## Mus musculus Ablim3 (Actin-binding LIM protein 3)

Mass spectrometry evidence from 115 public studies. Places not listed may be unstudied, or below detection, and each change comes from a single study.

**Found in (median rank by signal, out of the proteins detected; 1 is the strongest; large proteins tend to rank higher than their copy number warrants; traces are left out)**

Hepa 1-6 cells	#890 of 4500 (1 study)
lung	#1700 of 6300 (13 studies, middle half 1400 to 2300)
visceral adipose tissue	#1700 of 6300 (2 studies, 1600 to 1900)
Purkinje cells	#1200 of 2600 (1 study)
subcutaneous adipose tissue	#1900 of 6200 (2 studies, 1400 to 2500)
olfactory bulb	#1800 of 5200 (2 studies, 1300 to 2300)
cerebellum	#2000 of 6000 (7 studies, 1200 to 4200)
cortical neurons	#2200 of 7000 (2 studies, 550 to 3900)
gonadal adipose tissue	#2300 of 6400 (1 study)
glomeruli	#3000 of 9700 (1 study)
brown adipose tissue	#2300 of 4700 (7 studies, 1300 to 3100)
heart left ventricle	#2400 of 5100 (1 study)
epididymal white adipose tissue	#2600 of 6200 (3 studies, 1800 to 3000)
striatum	#3100 of 7800 (3 studies, 2200 to 5300)
subcutaneous white adipose tissue	#3000 of 7100 (2 studies, 2300 to 3700)
heart	#2500 of 4800 (7 studies, 2200 to 4800)
hepatoma cells	#3400 of 8600 (1 study)
hepatocytes	#3200 of 7100 (2 studies, 3100 to 3200)
skeletal muscle	#2300 of 3800 (1 study)
gonadal white adipocytes	#3300 of 7600 (1 study)
thalamus	#3600 of 8800 (1 study)
podocytes	#2300 of 3500 (1 study)
right ventricle	#2700 of 4800 (2 studies, 2500 to 2900)
brain	#3300 of 6900 (15 studies, middle half 2700 to 4300)
glomerulus	#3500 of 7400 (2 studies, 3500 to 3600)
liver	#3300 of 6400 (25 studies, middle half 2600 to 3800)
hippocampus	#3400 of 6500 (5 studies, 2200 to 4600)
prefrontal cortex	#3400 of 6400 (1 study)
left ventricle	#3100 of 4800 (3 studies, 2700 to 3200)
adipose tissue	#3800 of 6500 (1 study)
cardiomyocytes	#3600 of 5800 (2 studies, 3200 to 4000)
cerebral cortex	#4200 of 6900 (4 studies, 2800 to 5100)
primary neurons	#5000 of 9200 (1 study)
mini-oocytes	#4100 of 6000 (1 study)
muscle stem cells	#4400 of 6900 (1 study)
hippocampal neurons	#5300 of 8000 (1 study)

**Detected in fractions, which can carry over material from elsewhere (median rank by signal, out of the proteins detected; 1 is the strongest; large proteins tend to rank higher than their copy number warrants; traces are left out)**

cerebellum, synaptic membranes	#450 of 3000 (1 study)
heart, mitochondria	#510 of 1700 (1 study)

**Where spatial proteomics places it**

mitochondrion (UniProt gives cytoplasm)	liver

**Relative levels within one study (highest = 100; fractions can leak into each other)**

brain 100, liver 93, kidney 30
lung 100, subcutaneous white adipose tissue 60, gonadal adipose tissue 58, brain 27, down to skeletal muscle 19
dorsal spinal cord 100, dorsal root ganglion 19, sciatic nerve 17
cerebellum 100, olfactory bulb 49, frontal cortex 33, septum 29, down to tectum 23

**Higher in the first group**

crude synaptic vesicle fraction from brains of mice; 3 months vs 1 month old, wild type: 1.7× (n=3)
inguinal white adipose tissue of adult male C57BL/6J mice; high-fat diet-induced obesity vs chow-fed control: 2.3× (n=5)
sciatic nerve of C57BL/6J mice; 14-week-old vs 4-week-old females: 2× (n=3)

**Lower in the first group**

C2C12 mouse myotubes; T-cadherin siRNA vs control siRNA: 2.7× (n=4)
hearts of mice; AAV wild-type Rbm20 vs PBS, in wild-type mice: 1.4× (n=4)
livers of adult female mice after 24 h fasting; hepatocyte Tsc1 knockout with RagA GTP vs wild type: 1.6× (n=4)
lung tissue of mice; bleomycin-induced fibrosis at day 28 vs healthy day 0: 1.6× (n=4)
lung tissue of mice; bleomycin vs saline, in Vcan heterozygous mice: 2× (n=3)
lung of adult C57BL/6J mice; bleomycin (21 days) vs PBS, in wild type: 1.3× (n=3)

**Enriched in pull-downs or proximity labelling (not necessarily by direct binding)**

streptavidin pull-downs from brainstem of adult mice; TH-Cre;Rosa26-TurboID biotinylated-protein pull-down vs wild-type without TurboID: quantified only in TurboID mice (n=3)
biotinylated proteins captured from hippocampal CA1 pyramidal neurons of mice; PSD95 intrabody-TurboID vs control TurboID, wild-type mice, 1 month: 3.6× (n=4)
biotinylated proteins captured from hippocampal CA1 pyramidal neurons of mice; PSD95 intrabody-TurboID vs control TurboID, AppNL-G-F mice, 1 month: 3× (n=4)
biotinylated proteins captured from hippocampal CA1 pyramidal neurons of mice; PSD95 intrabody-TurboID vs control TurboID, wild-type mice, 6 months: 3.3× (n=4)
biotinylated proteins captured from hippocampal CA1 pyramidal neurons of mice; PSD95 intrabody-TurboID vs control TurboID, AppNL-G-F mice, 6 months: 3.2× (n=4); this study has 4 more such comparisons
GST pull-downs from nuclear extracts of livers of adult male C57BL/6N mice; GST-Zfp697 pull-down vs GST alone: quantified only in GST-Zfp697 (n=3)
streptavidin pull-downs of APEX2-biotinylated proteins from the striatum of adult mice with Anxa1-Cre-targeted dopamine axons; Anxa1-Cre APEX2 pull-down vs Cre-negative control, Lrrk2 G2019S vehicle: quantified only in G2019S vehicle (n=3)

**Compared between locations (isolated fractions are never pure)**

Mus musculus synaptic membranes; cerebellum vs hippocampus, males: 4× higher (n=4)
Mus musculus; cerebellum vs frontal cortex: 2.9× higher (n=8)
Mus musculus; dorsal spinal cord vs dorsal root ganglia: 5.2× higher (n=6)
Mus musculus; kidney vs brain: 3.4× lower (n=2)
Mus musculus; kidney vs brain: 1.4× lower (n=2)
Mus musculus nuclear extract; kidney vs liver, ZT4: 4.6× lower (n=3)
Mus musculus nuclear extract; kidney vs liver, ZT7: 8.2× lower (n=3)
Mus musculus nuclear extract; kidney vs liver, ZT10: quantified only in Liver ZT10 (n=3)
Mus musculus nuclear extract; lung vs liver, ZT10: 2.5× higher (n=3)
Mus musculus; podocytes vs endothelial cells: quantified only in podocyte (n=5)

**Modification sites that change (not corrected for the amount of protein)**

S277 and/or S282 phosphorylation (Q69ZX8): hearts of 15-week-old male FVB mice; ErbB2 knock-in with ERRα knockout vs wild type: quantified only in Wild type (n=5)
S282 phosphorylation (Q69ZX8): liver of mice; long-acting glucagon analogue vs vehicle, chow diet: 2.6× lower (n=4)
S492 phosphorylation (Q69ZX8): liver of mice; long-acting glucagon analogue vs vehicle, chow diet: 2× lower (n=4)